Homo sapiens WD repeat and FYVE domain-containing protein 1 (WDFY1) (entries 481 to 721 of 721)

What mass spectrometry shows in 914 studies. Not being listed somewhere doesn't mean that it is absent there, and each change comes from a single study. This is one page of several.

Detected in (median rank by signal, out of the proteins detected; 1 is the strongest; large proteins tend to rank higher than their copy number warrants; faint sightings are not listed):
K562 cells	#3500 of 6900 (17 studies, middle half 3200 to 3900)
heart left ventricle	#3500 of 6800 (2 studies, 3200 to 3700)
mammary epithelial and breast cancer cell lines	#2800 of 4300 (1 study)
pericytes (Homo sapiens with Human immunodeficiency virus 1 with Severe acute respiratory syndrome coronavirus 2)	#3400 of 6500 (1 study)
A1847 cells	#2800 of 4400 (1 study)
CD4+CCR6+ T cells	#3000 of 5000 (1 study)
HT-29 cells	#3800 of 8000 (4 studies, 1500 to 4600)
OKF6/TERT1 cells	#2800 of 4100 (1 study)
UM-UC-3 cells	#3100 of 5200 (1 study)
right atrial appendage	#2700 of 3900 (1 study)
MCF10A cells	#3600 of 7200 (5 studies, 1300 to 5100)
pericytes (Homo sapiens with Severe acute respiratory syndrome coronavirus 2)	#3500 of 6500 (1 study)
DKFZ-BT66 cells	#3200 of 5700 (1 study)
CD4+ CAR-T cells	#3100 of 5100 (1 study)
tumor	#3400 of 6200 (1 study)
prostate cancer organoids	#3600 of 7100 (1 study)
MDA-MB-468 cells	#3900 of 8200 (2 studies, 3700 to 4100)
KG-1 cells	#3400 of 6000 (1 study)
cholangiocytes	#3700 of 7500 (1 study)
KG-1a cells	#3400 of 6000 (1 study)
SKM-1 cells	#3400 of 6000 (1 study)
TT cells	#3900 of 8100 (1 study)
A549-ACE2 cells	#3300 of 5700 (1 study)
pancreatic neuroendocrine neoplasm	#3600 of 7000 (1 study)
T2 cells	#3000 of 4700 (1 study)
tumor pericytes	#3300 of 5600 (1 study)
bone marrow plasma cells	#3400 of 5900 (1 study)
BE(2)-C cells	#3800 of 7400 (1 study)
H441 cells	#3900 of 7700 (2 studies, 2800 to 4900)
CA1 region of hippocampus	#3200 of 5300 (1 study)
OPM-2 cells	#4000 of 8100 (1 study)
CD34+ bone marrow cells	#2800 of 4100 (1 study)
SCaBER cells	#3300 of 5400 (1 study)
BT40 cells	#3000 of 4600 (1 study)
hepatocytes	#3200 of 5200 (2 studies)
gastric cancer cell lines	#3900 of 7500 (1 study)
A375 cells	#4000 of 8100 (3 studies, 2800 to 4800)
Kasumi-1 cells	#3200 of 5000 (2 studies, 2700 to 3600)
U251 cells	#3600 of 6600 (2 studies, 2600 to 4600)
KM12SM cells	#3700 of 6700 (1 study)
naive pluripotent stem cells	#2900 of 4300 (1 study)
Jurkat cells	#3900 of 7500 (8 studies, middle half 3200 to 4500)
low-grade serous ovarian carcinoma cell lines	#3300 of 5500 (1 study)
CD8+ CAR-T cells	#3600 of 6400 (1 study)
pancreas	#3600 of 6300 (2 studies, 3200 to 4000)
OVCAR-8 cells	#3600 of 6300 (2 studies, 3200 to 4000)
A549-ACE2 cells (Homo sapiens with Severe acute respiratory syndrome-related coronavirus)	#3400 of 5700 (1 study)
metastatic pancreatic ductal adenocarcinoma tumor	#3800 of 7000 (1 study)
HEK293A cells	#3000 of 4400 (1 study)
LP-1 cells	#4100 of 8100 (1 study)
CaOV3 cells	#3200 of 5000 (1 study)
sperm	#3200 of 5000 (3 studies, 1300 to 4600)
breast tumor	#3500 of 5800 (2 studies, 3200 to 3800)
renal proximal tubular epithelial cells	#4000 of 7500 (1 study)
bronchial epithelial cells (Homo sapiens with Severe acute respiratory syndrome coronavirus 2)	#3400 of 5400 (1 study)
NCI-H292 cells	#3500 of 6000 (1 study)
143B cells	#3100 of 4500 (1 study)
SW620 cells	#3800 of 6800 (3 studies, 3500 to 4400)
pelvis bone marrow	#3400 of 5500 (1 study)
naive T cells	#3400 of 5400 (1 study)
A549-ACE2 cells (Homo sapiens with Severe acute respiratory syndrome coronavirus 2)	#3500 of 5700 (1 study)
LNCaP cells	#3700 of 6400 (4 studies, 2100 to 4600)
exocrine pancreas parenchyma	#3600 of 5900 (1 study)
Huh7 cells (Homo sapiens with MERS coronavirus)	#3900 of 6900 (1 study)
cultured adipocytes	#3600 of 6000 (1 study)
HL-60 cells	#3500 of 5500 (4 studies, 2300 to 3600)
cervical squamous cell carcinoma cells	#3800 of 6300 (1 study)
SW480 cells	#4100 of 7400 (6 studies, 3000 to 5500)
SH-SY5Y cells	#4100 of 7500 (11 studies, middle half 3500 to 4400)
vertebra bone marrow	#3500 of 5400 (1 study)
Flp-In T-REx 293 cells	#4400 of 8300 (1 study)
H1299 cells	#4100 of 7500 (2 studies, 3700 to 4600)
NIH:OVCAR-3 cells	#3400 of 4900 (1 study)
renal proximal tubular epithelial cells (Homo sapiens with BK polyomavirus)	#4200 of 7500 (1 study)
MDA-MB-231-LM2 cells	#3600 of 5600 (1 study)
skin tumor	#3900 of 6500 (1 study)
pancreatic islets	#3700 of 5800 (2 studies, 3100 to 4300)
EBC-1 cells	#4100 of 7100 (1 study)
cardiac organoids	#4000 of 6600 (1 study)
NCI-H2030 cells	#3900 of 6200 (1 study)
Huh7 cells (Homo sapiens with SARS coronavirus)	#4000 of 6500 (1 study)
22Rv1 cells	#3900 of 6200 (2 studies, 2900 to 4800)
HaCaT cells (Homo sapiens with Human alphaherpesvirus 1)	#3800 of 5800 (1 study)
HEK293T cells (Homo sapiens with Severe acute respiratory syndrome coronavirus 2)	#3600 of 5200 (1 study)
myocardium	#3800 of 6000 (1 study)
HEK293 Flp-In cells	#4600 of 8400 (1 study)
NCI-H660 cells	#4800 of 9500 (1 study)
NB4 cells	#3900 of 6000 (1 study)
SK-BR-3 cells	#3700 of 5600 (1 study)
exocrine pancreas	#4100 of 6700 (1 study)
H460 cells	#4100 of 6500 (1 study)
jejunal enterocytes	#3900 of 6200 (1 study)
T47D cells	#4000 of 6200 (2 studies, 3900 to 4100)
colon cancer cells	#4000 of 6100 (1 study)
Flp-In 293 cells	#4500 of 7700 (1 study)
liver spheroids	#3900 of 5900 (1 study)
DU145 cells	#4000 of 6000 (1 study)
A549-hACE2 cells	#4200 of 6700 (1 study)
HEL92.1.7 cells	#3900 of 5800 (1 study)
interventricular septum	#3800 of 5400 (1 study)
RKO cells	#4400 of 7100 (4 studies, 1700 to 4900)
A549-hACE2 cells (Homo sapiens with Severe acute respiratory syndrome coronavirus 2)	#4300 of 6700 (1 study)
prostate cancer cells	#4800 of 8400 (2 studies, 4000 to 5600)
DAOY cells	#4500 of 7000 (1 study)
GP2d cells	#4500 of 6700 (1 study)
KBM-7 cells	#5000 of 7500 (1 study)
T-ALL cells	#5000 of 7500 (1 study)

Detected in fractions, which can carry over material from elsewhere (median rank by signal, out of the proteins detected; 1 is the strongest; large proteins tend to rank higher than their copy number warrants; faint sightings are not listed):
ARPE-19 cells, early endosomes	#110 of 2600 (1 study)
ARPE-19 cells, late endosomes	#160 of 2400 (1 study)
A549 cells, early endosomes (Homo sapiens with Influenza A virus)	#700 of 7400 (1 study)
NBL-S cells, plasma membrane	#600 of 4800 (1 study)
IMR-5 cells, plasma membrane	#660 of 4500 (1 study)
SK-N-BE(2)-C cells, plasma membrane	#750 of 4900 (1 study)
Kelly cells, plasma membrane	#620 of 3400 (1 study)
RPE1 cells, chromatin	#780 of 4600 (1 study)
engineered vascular tissue, ECM-enriched extract (guanidine)	#1100 of 7800 (1 study)
fibroblasts, organelles	#1100 of 6700 (1 study)
ASC52telo cells, extracellular vesicles	#790 of 3700 (1 study)
K562 cells, lysosomes	#790 of 3700 (1 study)
fibroblasts, organelles (Homo sapiens with Murine respirovirus)	#1100 of 6700 (1 study)
hippocampus, RIPA buffer extract	#910 of 4200 (1 study)
induced pluripotent stem cells, mitochondria-enriched membranes	#840 of 3300 (1 study)
SH-SY5Y cells, plasma membrane	#990 of 4600 (1 study)
engineered vascular tissue, soluble extract	#1400 of 8100 (1 study)
NLF cells, plasma membrane	#1000 of 4300 (1 study)
IMR-90 cells, insoluble fraction	#1400 of 7300 (1 study)
retinal pigment epithelium, mitochondria-enriched fraction	#1100 of 4100 (1 study)
A549 cells, late endosomes (Homo sapiens with Influenza A virus)	#1400 of 7200 (1 study)
neuroblastoma xenograft, plasma membrane	#1200 of 4300 (1 study)
NGP cells, plasma membrane	#1500 of 5500 (1 study)
IMR-90 cells, soluble fraction	#1900 of 7100 (1 study)
glioblastoma cells, mitochondria-associated membranes	#2100 of 7500 (1 study)

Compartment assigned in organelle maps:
cytoplasm (UniProt gives early endosome)	MRC-5 cells, fibroblasts
Golgi apparatus, including endosome and lysosome	HCC827 cells, MCF7 cells, NCI-H322 cells, U251 cells

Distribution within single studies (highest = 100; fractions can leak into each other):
pleura cancer cell lines 100, skin cancer cell lines 94, thyroid cancer cells 90, biliary tract cancer cell lines 82, down to haematopoietic and lymphoid cancer cell lines 31
hCMEC/D3 cells plasma membrane 100, hCMEC/D3 cells crude membranes 76, HBMEC/ciB cells plasma membrane 66, HBMEC/ciB cells crude membranes 45
MDA-MB-157 cells 100, BT-20 cells 75, HCC38 cells 68, MCF7 cells 56, down to T47D cells 48
hepatic stellate cells 100, Kupffer cells 58, liver sinusoidal endothelial cells 34, hepatocytes 12
foreskin fibroblasts 100, induced pluripotent stem cells 47, embryoid bodies 39
MM1 cells 100, OCI-AML3 cells 83, Mono-Mac-6 cells 82, MM6 cells 57, down to RS4;11 cells 1
SK-MEL-3 cells 100, SK-MEL-1 cells 88, G-361 cells 76, SH-4 cells 64, down to A375 cells 11
COG-LL-355h cells 100, TALL-104 cells 72, TMD5 cells 68, NALM-16 cells 64, down to MOLT-3 cells 23
SU.86.86 cells 100, COR-L24 cells 61, KYSE-270 cells 43, TT cells 40
embryonic stem cells 100, foreskin fibroblasts 15, 2102Ep cells 6
CAL-33 cells 100, SK-N-AS cells 64, HEK293T cells 40, Jurkat cells 36
stromal vascular fraction 100, white adipose tissue 77, adipocytes 46
RPE1 cells 100, U2OS cells 56, HCT116 cells 39, HEK293T cells 27
HepG2 cells 100, HuH-6 cells 99, SNU-182 cells 85, Hep3B cells 69, down to Huh7 cells 36
SK-MEL-2 cells 100, LPS141 cells 93, SK-MEL-147 cells 85, BLM cells 64, down to Jurkat cells 22
SW1990 cells 100, AsPC-1 cells 78, HPAC cells 78, Panc 10.05 cells 76, down to MIA PaCa-2 cells 21
HepG2 cells 100, Huh-6 cells 99, SNU-182 cells 85, Hep3B cells 69, down to PH5CM-LTb1 cells 29
fractions of HEK293T cells: microsomes 100, REEP5-positive ER membrane vesicles 89, whole 41
fractions of HEK293T cells: SEC61b-positive ER membrane vesicles 100, microsomes 95, whole 33
fractions of MDA-MB-231 cells: small extracellular vesicles 100, blebbisomes 53, motile vesicles 35, large extracellular vesicles 25

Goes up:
10-week cortical organoids differentiated from human induced pluripotent stem cells vs human induced pluripotent stem cells (UCLiOO017-A-1 line) | cortical organoids (BrainPhys medium) vs undifferentiated iPSCs | 1.7× (n=3)
microdissected parenchymal regions of pancreas from pancreatic ductal adenocarcinoma patients | neoplastic parenchyma vs histologically healthy acinar parenchyma | 2.2× (n=9)
CD34-positive hematopoietic stem cells from mobilized peripheral blood of healthy donors, expanded in vitro | 14 days on 3D PDMS scaffolds vs day 0 | 1.6× (n=4)
human imBMEP-A immortalized bone marrow erythroid progenitor cells | day 7 vs day 0 of differentiation | 2.5× (n=8)
induced hepatocytes differentiated from human iPSCs in culture vs human induced pluripotent stem cells | induced hepatocytes vs iPSCs, both control | 1.7× (n=5)
human induced pluripotent stem cells differentiated into keratinocytes in culture | passage 0 vs day 17 of differentiation | 1.6× (n=5)
human JeKo-1 mantle cell lymphoma cells with CRISPR activation | CTL019 CAR-T cells (3 days) vs no CAR-T cells, non-targeting control | 3.3× (n=3)
human LUHMES cells differentiated towards neurons in culture | day 15 of differentiation vs day 0, wild type | 1.7× (n=3)
human MDA-MB-231 breast cancer cells vs human MCF-10A breast epithelial cells | MDA-MB-231 triple-negative breast cancer cells vs non-tumorigenic MCF-10A cells | 1.6× (n=9)
human MDA-MB-231 triple-negative breast cancer cells | radioresistant vs parental (radiosensitive) | 2.6× (n=3)
surface proteins of human monocyte-derived macrophages differentiated in culture from CD14+ blood monocytes | interferon gamma (M1 polarisation) vs M-CSF-only control | 1.9× (n=2)
human OCI-Ly18 diffuse large B cell lymphoma cells | DOT1L inhibitor plus EZH2 inhibitor vs DMSO | 1.6× (n=4)
human OCI-Ly8 diffuse large B cell lymphoma cells | EZH2 inhibitor vs DMSO | 1.6× (n=4)
formalin-fixed paraffin-embedded pancreas tissue from people | pancreatic ductal adenocarcinoma vs normal | 2.3× (n=9)
human PaTu-8902 pancreatic cancer cells | 500 nM brequinar (7 days) vs DMSO | 1.6× (n=3)
human PaTu-8902 pancreatic cancer cells | 5 uM brequinar (7 days) vs DMSO | 1.5× (n=3)
human PaTu-8988T pancreatic cancer cells | 5 uM brequinar (24 h) vs DMSO | 1.4× (n=3)
full-thickness skin biopsies from leg wounds of healthy older adults | 2 days after wounding vs 1 day after wounding | 1.3× (n=14)
formalin-fixed paraffin-embedded soft tissue sarcoma tumours from patients | leiomyosarcoma vs undifferentiated pleomorphic sarcoma | 3.7× (n=10)
sonicate fluid from arthroplasty components removed at revision surgery from people | periprosthetic joint infection vs non-infectious arthroplasty failure | 2.9× (n=24)
human SW1222 colorectal cancer cells | hypoxia vs normoxia, both at pH 6.4 | 1.6× (n=3)
PMA-differentiated human THP-1 macrophages | LPS + IFNγ (48 h) vs PBS control | 2.5× (n=4)
human WaGa Merkel cell carcinoma cells | TA shRNA knockdown vs wild type (10 days) | 1.7× (n=3)

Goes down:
primary human brain astrocytes cultured from healthy cortical tissue | SARS-CoV-2 infection vs mock | 1.6× (n=3)
primary human brain astrocytes cultured from healthy cortical tissue | HIV-1 and SARS-CoV-2 co-infection vs mock | 1.5× (n=3)
primary B cells isolated from human peripheral blood and cultured | EBV infection (2 days) vs uninfected | 1.5× (n=3)
primary B cells isolated from human peripheral blood and cultured | EBV infection (4 days) vs uninfected | 1.9× (n=3)
primary B cells isolated from human peripheral blood and cultured | EBV infection (7 days) vs uninfected | 1.6× (n=3)
CT5-3hTERT cancer-associated fibroblast spheroids | luminespib vs DMSO | 1.5× (n=3)
cultured human cells | FBL knockdown vs scrambled control, 48 h | 1.5× (n=3)
frontal cortex tissue homogenates from human donors | Alzheimer's disease (Braak 4-6) vs non-demented controls (Braak 0-3) | 1.5× (n=30)
frontal cortex tissue homogenates from human donors | cerebral amyloid angiopathy vs non-demented controls (Braak 0-3) | 1.8× (n=5)
human HEK293 Flp-In T-REx cells | ATP5MG-tFT expression vs no fusion protein | 2.3× (n=4)
human HEK293 Flp-In T-REx cells | ATP5MG-tFT vs ILE-Deg-tFT expression | 1.9× (n=4)
extracellular vesicles from human HEK-293T cells | TSPAN2 overexpression vs CD63 overexpression | 3.3× (n=3)
human HT-1080 cells | PSTK knockout vs wild type, both treated with BSO | 1.8× (n=5)
human IMR-32 neuroblastoma cells stably transduced with shRNA lentivirus | PHLDA1 silencing vs control shRNA | 1.9× (n=5)
proliferative early-passage human IMR90 lung fibroblasts | DMAG-17 (3 days) vs untreated | 1.8× (n=3)
human hiPSC-derived Ngn2-induced neurons vs human hiPSCs | Ngn2-induced neurons (18 days) vs hiPSCs | 1.5× (n=2)
H9 human embryonic stem cells differentiating into induced neurons by NGN2 induction | day 2 vs day 0 of neuronal differentiation | 1.3× (n=2)
H9 human embryonic stem cells differentiating into induced neurons by NGN2 induction | day 8 vs day 0 of neuronal differentiation | 1.4× (n=2)
H9 human embryonic stem cells differentiating into induced neurons by NGN2 induction | day 10 vs day 0 of neuronal differentiation | 1.4× (n=2)
H9 human embryonic stem cells differentiating into induced neurons by NGN2 induction | day 12 vs day 0 of neuronal differentiation | 1.4× (n=2)
human iPSC-derived NGN2-induced glial-free excitatory neurons (igNeurons) differentiated from iPSCs | 9 days of differentiation vs undifferentiated iPSCs | 2.1× (n=3)
human iPSC-derived NGN2-induced glial-free excitatory neurons (igNeurons) differentiated from iPSCs | day 40 neurons vs undifferentiated iPSCs | 1.6× (n=3)
human KOLF2.1J iPSCs differentiated into neurons in culture | day 7 of neuronal differentiation vs undifferentiated iPSCs | 1.7× (n=5)
human KOLF2.1J iPSCs differentiated into neurons in culture | day 10 of neuronal differentiation vs undifferentiated iPSCs | 1.5× (n=5)
human KOLF2.1J iPSCs differentiated into neurons in culture | day 14 of neuronal differentiation vs undifferentiated iPSCs | 1.6× (n=5)
human KOLF2.1J iPSCs differentiated into neurons in culture | day 21 of neuronal differentiation vs undifferentiated iPSCs | 1.7× (n=5)
human Ff-I01 iPSCs differentiated into hepatocyte-like cells in 2D culture | day 4 of differentiation vs day 0 iPSCs | 1.8× (n=2)
human Ff-I01 iPSCs differentiated into hepatocyte-like cells in 2D culture | day 7 of differentiation vs day 0 iPSCs | 1.7× (n=3)
human K029A melanoma cells | chronic BRAF-inhibitor resistant vs parental, both DMSO-treated | 7.1× (n=3)
fresh-frozen tumour tissue from patients with liver or bile duct cancers | hepatocellular carcinoma vs intrahepatic cholangiocarcinoma on normal liver | 2.2× (n=6)
mitochondria isolated from COX4I1-knockout human MOLM-13 leukemia cells | wild-type COX4I1 cDNA vs empty vector | 1.3× (n=3)
human PC-3 prostate cancer cells | long-term zinc treatment vs untreated | 2.1× (n=3)
human RD-ES Ewing sarcoma cells with doxycycline-inducible EWSR1-FLI1 shRNA | doxycycline-induced EWSR1-FLI1 knockdown vs untreated | 1.9× (n=3)
human induced pluripotent stem cell-derived retinal pigment epithelium monolayers | 48 h after enzymatic dissociation vs undissociated monolayer | 1.5× (n=3)
human SH-SY5Y neuroblastoma cells | differentiated vs undifferentiated, wild type | 1.7× (n=3)
tissue-engineered human veins | reconditioning with whole blood vs decellularized | 1.4× (n=15)

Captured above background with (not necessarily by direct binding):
anti-HA immunoprecipitates from human ARPE19 cells with doxycycline-inducible CLN3-HA | CLN3-HA pull-down in complete medium vs control pull-down | 43× (n=3)
anti-HA immunoprecipitates from human ARPE19 cells with doxycycline-inducible CLN3-HA | CLN3-HA pull-down under starvation vs control pull-down | 17× (n=3)
streptavidin pull-downs of APEX2-biotinylated proteins from human HEK293 Flp-In cells | DOR-APEX2 pull-down vs cytoplasmic GFP-APEX2 pull-down, both with non-targeting siRNA | 4.7× (n=3)
pull-downs with recombinant K57A-Rlig1 from lysates of human HEK293 Rlig1-knockout cells vs pull-downs with beads alone from lysates of human HEK293 Rlig1-knockout cells | K57A-Rlig1 pull-down vs bead control, menadione-treated cells | 3.2× (n=3)
streptavidin pull-downs of biotinylated proteins from human HEK-293T cells transduced with lentiviral constructs | TurboID::SQSTM1 pull-down vs TurboID alone | 5.6× (n=4)
anti-GFP pull-downs from human MCF-7 cells overexpressing GFP-tagged proteins vs anti-GFP pull-downs from human MCF-7 cells overexpressing GFP | GFP-TSPN6 pull-down vs GFP alone | 8.7× (n=4)
anti-galectin-9 immunoprecipitates from human monocyte-derived dendritic cells vs anti-IgG isotype control immunoprecipitates from human monocyte-derived dendritic cells | galectin-9 IP vs isotype IgG IP | quantified only in Gal9 IP (n=3)

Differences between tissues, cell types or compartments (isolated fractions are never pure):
Homo sapiens A549 cells | late vs early endosomes, infected without amphotericin B | 2.2× lower (n=3)
Homo sapiens | primary adipocytes vs stromal vascular fraction | 2.2× lower (n=7)
archival FFPE triple-negative breast cancer tissue, laser-microdissected cellular neighborhoods | immune-enriched vs tumor-enriched cellular neighborhood | 5.6× higher (n=4)
Homo sapiens | cancer-associated fibroblasts vs cancer cell lines | 2.5× higher (n=3)
Homo sapiens CD4+ T cells | membrane/organelle fraction vs cytosol, resting cells | 2.2× higher (n=3)
cortical brain tissue of healthy adult humans | isolated cerebral vessels vs bulk cortical tissue | 2.5× higher (n=4)
conditioned medium of human DiFi colorectal cancer cells | exomeres vs extracellular vesicle pellet, 2D culture | 3.8× lower (n=3)
conditioned medium of human DiFi colorectal cancer cells | supermeres vs extracellular vesicle pellet, 2D culture | quantified only in EV pellet 2D (n=3)
Homo sapiens | embryonic stem cells vs foreskin fibroblasts | 6.8× higher (n=3)
Homo sapiens | fibroblasts vs iPSCs | 2.1× higher (n=3)
Homo sapiens plasma membrane | HBMEC/ciB vs hCMEC/D3 plasma membrane | 1.5× lower (n=3)
human HEK293T cells expressing cleavable epitope-tagged REEP5 | microsomes vs cell lysate | 2.3× higher (n=3)
human HEK293T cells expressing cleavable epitope-tagged SEC61b | microsomes vs cell lysate | 2.8× higher (n=3)
Homo sapiens | hepatic stellate cells vs hepatocytes | 8.6× higher (n=3)
Homo sapiens | HepG2 cells vs PH5CH hepatocytes | 2.2× higher (n=3)
Homo sapiens | KURAMOCHI vs OVSAHO cells | 1.9× higher (n=6)
Homo sapiens | KURAMOCHI vs NIHOVCAR3 cells | 1.6× higher (n=6)
Homo sapiens | liver sinusoidal endothelial cells vs hepatocytes | 2.9× higher (n=3)
extracellular vesicles from human MDA-MB-231 breast cancer cells | MoVes vs small EVs | 2.7× lower (n=3)
Homo sapiens | stroma vs tumor epithelium | 1.8× higher (n=15)

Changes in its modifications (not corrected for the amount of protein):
S408 phosphorylation (Q8IWB7): human BL-2 Burkitt lymphoma cells | 30 min anti-IgM stimulation vs unstimulated, both with DMSO solvent | 1.5× higher (n=2)